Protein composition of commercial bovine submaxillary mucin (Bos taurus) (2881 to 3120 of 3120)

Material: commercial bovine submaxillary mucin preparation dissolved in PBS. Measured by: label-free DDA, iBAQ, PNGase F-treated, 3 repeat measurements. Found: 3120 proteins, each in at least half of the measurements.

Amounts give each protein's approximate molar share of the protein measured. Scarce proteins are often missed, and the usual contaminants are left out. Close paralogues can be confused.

Rank	Gene	Name	Abundance (ppm)	Found in
2881	ARIH1	E3 ubiquitin-protein ligase ARIH1	2.2	3/3
2882	PPP6R1	Protein phosphatase 6 regulatory subunit 1	2.2	3/3
2883	NADSYN1	Glutamine-dependent NAD(+) synthetase	2.2	3/3
2884	LARP1	La ribonucleoprotein 1, translational regulator	2.2	3/3
2885	GRSF1	G-rich RNA sequence binding factor 1	2.2	3/3
2886	RINT1	RAD50 interactor 1	2.2	3/3
2887	SIN3A	SIN3 transcription regulator family member A	2.2	3/3
2888	RBM12	RNA binding motif protein 12	2.2	3/3
2889	GRK2/GRK3	Beta-adrenergic receptor kinase 1	2.2	3/3
2890	RWDD2B	RWD domain-containing protein	2.1	3/3
2891	ZYG11B	Zyg-11 family member B, cell cycle regulator	2.1	3/3
2892	PDK2	Protein-serine/threonine kinase	2.1	3/3
2893	RILPL1	RILP-like protein 1	2.1	3/3
2894	DENND2D	DENN domain containing 2D	2.1	3/3
2895	CRBN	Protein cereblon	2.1	3/3
2896	EPS15L1	EPS15L1 protein	2.1	3/3
2897	PANK3	Pantothenate kinase 3	2.1	3/3
2898	MARS2	Methionine--tRNA ligase, mitochondrial	2.1	3/3
2899	DENND10	DENN domain containing 10	2.1	3/3
2900	DNAJA4	DnaJ heat shock protein family (Hsp40) member A4	2.1	2/3
2901	SUMF2	Inactive C-alpha-formylglycine-generating enzyme 2	2.1	2/3
2902	DTNBP1	Dysbindin	2.1	2/3
2903	STK4	Serine/threonine-protein kinase 4	2.1	3/3
2904	NUDT19	Acyl-coenzyme A diphosphatase NUDT19	2.1	3/3
2905	SMARCA4	SWI/SNF-related matrix-associated actin-dependent regulator of chromatin subfamily A member 4	2	3/3
2906	SLK	Non-specific serine/threonine protein kinase	2	3/3
2907	NUP88	Nucleoporin 88	2	3/3
2908	ZNF638	Zinc finger protein 638	2	3/3
2909	SPON1	Spondin-1	2	3/3
2910	WNK2	Non-specific serine/threonine protein kinase	2	3/3
2911	LIG3	DNA ligase	2	3/3
2912	TRIM28	Tripartite motif containing 28	2	3/3
2913	CAP2	Adenylyl cyclase-associated protein	2	3/3
2914	GCN1	GCN1 activator of EIF2AK4	2	3/3
2915	FGD4	FYVE, RhoGEF and PH domain containing 4	2	3/3
2916	LAMA5	Laminin subunit alpha 5	2	3/3
2917	FLJ36874	Protein PAT1 homolog 1	1.9	3/3
2918	G3N0F6	Dystrophin	1.9	3/3
2919	CRMP1	Collapsin response mediator protein 1	1.9	2/3
2920	FBLN5	Fibulin-5	1.9	3/3
2921	MRPL9	Large ribosomal subunit protein bL9m	1.9	3/3
2922	THADA	THADA armadillo repeat containing	1.9	3/3
2923	A0A3Q1LU19	Lymphocyte antigen 75	1.9	3/3
2924	NUP205	Nucleoporin 205	1.9	3/3
2925	ACAD8	Isobutyryl-CoA dehydrogenase, mitochondrial	1.9	2/3
2926	KLHDC7A	Kelch domain containing 7A	1.9	3/3
2927	NUP155	Nucleoporin 155	1.9	3/3
2928	TBCEL	Tubulin folding cofactor E like	1.9	3/3
2929	ATP6V0A1	V-type proton ATPase 116 kDa subunit a 1	1.9	3/3
2930	PIK3CA	Phosphatidylinositol 4,5-bisphosphate 3-kinase catalytic subunit alpha isoform	1.9	3/3
2931	UBR2	E3 ubiquitin-protein ligase	1.9	3/3
2932	NDUFV1	NADH dehydrogenase [ubiquinone] flavoprotein 1, mitochondrial	1.9	3/3
2933	DHX16	RNA helicase	1.9	3/3
2934	GUCY1B1	Guanylate cyclase soluble subunit beta-1	1.9	3/3
2935	A0A3Q1NCU9	Uncharacterized protein	1.8	2/3
2936	MYO1B	Myosin IB	1.8	3/3
2937	RPS6KA1	Ribosomal protein S6 kinase	1.8	3/3
2938	FAM91A1	Family with sequence similarity 91 member A1	1.8	3/3
2939	OGFRL1	Opioid growth factor receptor like 1	1.8	3/3
2940	MAN2A1	Alpha-mannosidase	1.8	3/3
2941	MAN1A1	alpha-1,2-Mannosidase	1.8	3/3
2942	DUS2	Dihydrouridine synthase 2	1.8	3/3
2943	CPSF1	Cleavage and polyadenylation specificity factor subunit 1	1.8	2/3
2944	ARHGAP35	Rho GTPase activating protein 35	1.8	3/3
2945	PLOD1	Procollagen-lysine,2-oxoglutarate 5-dioxygenase 1	1.8	3/3
2946	SPRYD7	SPRY domain-containing protein 7	1.8	3/3
2947	VPS13A	Uncharacterized protein	1.8	3/3
2948	LUC7L	LUC7 like	1.8	3/3
2949	ESRRA	Estrogen related receptor alpha	1.8	3/3
2950	DHX8	RNA helicase	1.7	3/3
2951	TP53BP1	Tumor protein p53 binding protein 1	1.7	3/3
2952	KIF2A	Kinesin-like protein KIF2A	1.7	2/3
2953	CARMIL1	Capping protein regulator and myosin 1 linker 1	1.7	3/3
2954	SEPSECS	O-phosphoseryl-tRNA(Sec) selenium transferase	1.7	3/3
2955	RALBP1	RalA binding protein 1	1.7	3/3
2956	EFR3A	Protein EFR3 homolog A	1.7	3/3
2957	ZNF622	Zinc finger protein 622	1.7	3/3
2958	ACE	Angiotensin-converting enzyme	1.7	3/3
2959	PRP4K	Serine/threonine-protein kinase PRP4 homolog	1.7	3/3
2960	AKAP10	A-kinase anchoring protein 10	1.7	3/3
2961	GUCY1A1	Guanylate cyclase soluble subunit alpha-1	1.6	3/3
2962	FYCO1	FYVE and coiled-coil domain autophagy adaptor 1	1.6	3/3
2963	INPP5D	Phosphatidylinositol-3,4,5-trisphosphate 5-phosphatase	1.6	3/3
2964	FBLN2	Fibulin 2	1.6	3/3
2965	HM13	Histocompatibility minor 13	1.6	3/3
2966	RFX1	Regulatory factor X1	1.6	3/3
2967	RGL2	Ral guanine nucleotide dissociation stimulator like 2	1.6	3/3
2968	RHOT1	Mitochondrial Rho GTPase 1	1.6	3/3
2969	GOLGA2	GOLGA2L5 domain-containing protein	1.6	3/3
2970	PACS2	Phosphofurin acidic cluster sorting protein 2	1.6	3/3
2971	RAP2C	Ras-related protein Rap-2c	1.6	2/3
2972	DEPTOR	DEP domain containing MTOR interacting protein	1.6	2/3
2973	ELP4	Elongator complex protein 4	1.6	3/3
2974	MTA1	Metastasis associated 1	1.6	3/3
2975	AGO3	Protein argonaute-3	1.6	2/3
2976	USP10	Ubiquitin carboxyl-terminal hydrolase 10	1.6	3/3
2977	SUPT6H	Transcription elongation factor spt6	1.5	3/3
2978	PUS1	Pseudouridine synthase 1	1.5	3/3
2979	PLXNA1	Plexin A1	1.5	3/3
2980	SORT1	Sortilin 1	1.5	2/3
2981	PRKCA/PRKCB	Protein kinase C alpha type	1.5	3/3
2982	FKBP10	Peptidyl-prolyl cis-trans isomerase FKBP10	1.5	2/3
2983	ARHGAP45	Rho GTPase activating protein 45	1.5	3/3
2984	SLC3A2	SLC3A2 protein	1.5	3/3
2985	PNPT1	Polyribonucleotide nucleotidyltransferase	1.5	3/3
2986	WDR11	BRWD2 protein	1.5	3/3
2987	TBC1D8B	TBC1 domain family member 8B	1.5	3/3
2988	AGAP1	ArfGAP with GTPase domain, ankyrin repeat and PH domain 1	1.5	2/3
2989	REL	REL proto-onco, NF-kB subunit	1.5	2/3
2990	HK3	Hexokinase	1.5	3/3
2991	TFRC	Transferrin receptor protein 1	1.5	3/3
2992	MAGI1	Membrane associated guanylate kinase, WW and PDZ domain containing 1	1.5	3/3
2993	TXNDC11	Thioredoxin domain-containing protein 11	1.5	3/3
2994	BTK	Tyrosine-protein kinase	1.5	3/3
2995	YLPM1	YLP motif containing 1	1.5	3/3
2996	GPC1	Glypican-1	1.5	2/3
2997	GPNMB	Glycoprotein nmb	1.4	3/3
2998	LOC513659	GB1/RHD3-type G domain-containing protein	1.4	3/3
2999	TRIOBP	TRIO and F-actin binding protein	1.4	3/3
3000	PUS7	Pseudouridylate synthase 7 homolog	1.4	3/3
3001	MTMR2	Phosphatidylinositol-3,5-bisphosphate 3-phosphatase MTMR2	1.4	3/3
3002	EXOC8	Exocyst complex component 8	1.4	3/3
3003	PPP2R1B	Protein phosphatase 2 scaffold subunit Abeta	1.4	3/3
3004	Q1LZF3	UPF0449 protein C19orf25 homolog	1.4	2/3
3005	SYK	Tyrosine-protein kinase	1.4	2/3
3006	GANC	Glucosidase alpha, neutral C	1.4	3/3
3007	IMPDH2	Inosine-5'-monophosphate dehydrogenase 2	1.4	2/3
3008	HTT	Huntingtin	1.4	3/3
3009	TBC1D30	TBC1 domain family member 30	1.3	3/3
3010	DIP2B	Disco interacting B	1.3	3/3
3011	SESTD1	SEC14 and spectrin domain containing 1	1.3	3/3
3012	DHRS12	Dehydrogenase/reductase SDR family member 12	1.3	3/3
3013	RELCH	RAB11 binding and LisH domain, coiled-coil and HEAT repeat containing	1.3	3/3
3014	PLEKHA7	Pleckstrin homology domain containing A7	1.3	3/3
3015	NT5C2	Cytosolic purine 5'-nucleotidase	1.3	3/3
3016	NR2C2	Nuclear receptor subfamily 2 group C member 2	1.3	3/3
3017	NELFA	Negative elongation factor complex member A	1.3	3/3
3018	COMMD10	COMM domain containing 10	1.2	3/3
3019	MYO5B	Myosin VB	1.2	3/3
3020	TBC1D9B	TBC1 domain family member 9B	1.2	3/3
3021	ARHGAP17	Rho GTPase activating protein 17	1.2	3/3
3022	DAAM1	Dishevelled associated activator of morphogenesis 1	1.2	3/3
3023	CCNL1	Cyclin-L1	1.2	3/3
3024	COPG2	Coatomer subunit gamma-2	1.2	3/3
3025	PDE5A	cGMP-specific 3',5'-cyclic phosphodiesterase	1.2	3/3
3026	SYMPK	Symplekin scaffold protein	1.1	3/3
3027	EHMT2	Euchromatic histone lysine methyltransferase 2	1.1	3/3
3028	ARID1A	AT-rich interaction domain 1A	1.1	3/3
3029	VPS50	VPS50 subunit of EARP/GARPII complex	1.1	3/3
3030	NOS1	Nitric oxide synthase	1.1	3/3
3031	BABAM1	BRISC and BRCA1-A complex member 1	1.1	2/3
3032	UBR3	E3 ubiquitin-protein ligase	1.1	2/3
3033	MANBA	Beta-mannosidase	1	3/3
3034	CTR9	CTR9 protein	1	3/3
3035	LIMA1	LIM domain and actin binding 1	1	3/3
3036	NISCH	Nischarin	1	3/3
3037	SLMAP	Sarcolemma associated protein	1	3/3
3038	CLMN	Calmin	1	3/3
3039	MRPS27	Small ribosomal subunit protein mS27	1	3/3
3040	PPP6R2	Protein phosphatase 6 regulatory subunit 2	1	3/3
3041	PALS1	Protein PALS1	1	3/3
3042	PLCG1	1-phosphatidylinositol 4,5-bisphosphate phosphodiesterase gamma-1	1	3/3
3043	TTC39B	Tetratricopeptide repeat protein 39B	1	3/3
3044	DHX29	ATP-dependent RNA helicase DHX29	0.99	3/3
3045	KIF13A	Kinesin family member 13A	0.98	3/3
3046	COL6A6	Collagen type VI alpha 6 chain	0.97	3/3
3047	MCM3	DNA replication licensing factor MCM3	0.97	3/3
3048	IARS2	Isoleucine--tRNA ligase	0.97	3/3
3049	TNS2	Tensin 2	0.96	3/3
3050	RIC8A	Chaperone Ric-8A	0.95	3/3
3051	XPO4	Exportin 4	0.95	3/3
3052	PTPRG	Protein-tyrosine-phosphatase	0.95	3/3
3053	ADAR	Adenosine deaminase RNA specific	0.95	3/3
3054	LMO7	LIM domain 7	0.94	3/3
3055	POLR2B	DNA-directed RNA polymerase II subunit RPB2	0.93	3/3
3056	CTIF	Cap binding complex dependent translation initiation factor	0.89	3/3
3057	LVRN	Aminopeptidase	0.88	3/3
3058	NUP214	Nucleoporin 214	0.88	2/3
3059	MYOF	Myoferlin	0.88	3/3
3060	HGFAC	HGF activator	0.87	3/3
3061	PCYT1A	Choline-phosphate cytidylyltransferase	0.86	3/3
3062	VPS53	Vacuolar protein sorting-associated protein 53 homolog	0.85	3/3
3063	BIRC6	Baculoviral IAP repeat containing 6	0.85	3/3
3064	APOB	Apolipoprotein B	0.84	3/3
3065	TAX1BP1	Tax1-binding protein 1 homolog	0.84	3/3
3066	NUP133	Nucleoporin 133kDa	0.84	3/3
3067	ASAP3	ASAP3 protein	0.82	2/3
3068	EP300	Histone acetyltransferase	0.82	2/3
3069	COL5A3	Collagen type V alpha 3 chain	0.81	2/3
3070	ARHGEF40	Rho guanine nucleotide exchange factor 40	0.8	3/3
3071	SQSTM1	Sequestosome 1	0.8	2/3
3072	GALNS	N-acetylgalactosamine-6-sulfatase	0.8	3/3
3073	FOXK1	Forkhead box K1	0.77	3/3
3074	DST	Uncharacterized protein	0.76	3/3
3075	MYH7B	Myosin heavy chain 7B	0.76	3/3
3076	ARHGAP26	Rho GTPase-activating protein 26	0.75	3/3
3077	ETV6	Transcription factor ETV6	0.75	2/3
3078	NCAPG	Non-SMC condensin I complex subunit G	0.73	3/3
3079	USP19	Ubiquitin specific peptidase 19	0.72	3/3
3080	A0A3Q1NCL2	Ankyrin-1	0.71	2/3
3081	SYNM	Synemin	0.71	2/3
3082	DOCK1	Dedicator of cytokinesis 1	0.69	3/3
3083	PDE8A	Phosphodiesterase	0.69	3/3
3084	ABCA13	ATP binding cassette subfamily A member 13	0.69	3/3
3085	ELMO3	Engulfment and cell motility protein 3	0.69	3/3
3086	WAPL	WAPL cohesin release factor	0.67	3/3
3087	CYFIP2	Cytoplasmic FMR1-interacting protein	0.67	3/3
3088	PDS5A	PDS5 cohesin associated factor A	0.66	3/3
3089	KIAA1217	KIAA1217	0.66	3/3
3090	SHROOM2	Shroom family member 2	0.65	3/3
3091	CAPN7	Calpain 7	0.64	3/3
3092	RALGAPB	Ral GTPase activating protein non-catalytic subunit beta	0.64	3/3
3093	TRMT6	tRNA (adenine(58)-N(1))-methyltransferase non-catalytic subunit TRM6	0.63	2/3
3094	L2HGDH	L-2-hydroxyglutarate dehydrogenase, mitochondrial	0.62	2/3
3095	IWS1	Interacts with SUPT6H, CTD assembly factor 1	0.6	3/3
3096	DOCK2	Dedicator of cytokinesis 2	0.58	3/3
3097	PIK3C2A	Phosphatidylinositol-4-phosphate 3-kinase catalytic subunit type 2 alpha	0.57	3/3
3098	ZFYVE16	Zinc finger FYVE domain-containing protein	0.56	3/3
3099	KIF21A	Kinesin family member 21A	0.56	2/3
3100	MAP4	Microtubule-associated protein 4	0.53	3/3
3101	ZZEF1	Zinc finger ZZ-type and EF-hand domain containing 1	0.53	3/3
3102	CMTR1	Cap-specific mRNA (nucleoside-2'-O-)-methyltransferase 1	0.52	2/3
3103	HEATR5B	HEAT repeat containing 5B	0.5	3/3
3104	APAF1	Apoptotic peptidase activating factor 1	0.5	3/3
3105	LTN1	E3 ubiquitin-protein ligase listerin	0.5	3/3
3106	TBCE	Tubulin-specific chaperone E	0.48	3/3
3107	MMRN2	Multimerin 2	0.44	3/3
3108	MYO5C	Myosin VC	0.44	3/3
3109	INSR	Tyrosine-protein kinase receptor	0.43	3/3
3110	PREPL	Prolyl endopeptidase	0.42	2/3
3111	ARHGEF28	Rho guanine nucleotide exchange factor 28	0.42	2/3
3112	BAZ1B	Bromodomain adjacent to zinc finger domain 1B	0.38	2/3
3113	RALGAPA2	Ral GTPase activating protein catalytic subunit alpha 2	0.34	2/3
3114	ARHGEF11	Rho guanine nucleotide exchange factor 11	0.33	3/3
3115	KIF1A	Kinesin family member 1A	0.31	3/3
3116	PARP4	Poly [ADP-ribose] polymerase	0.3	3/3
3117	PBRM1	Polybromo 1	0.3	3/3
3118	PTPRK	Protein-tyrosine-phosphatase	0.3	3/3
3119	MAP1A	Microtubule associated protein 1A	0.2	3/3
3120	MAN2B1	Lysosomal alpha-mannosidase	0.19	2/3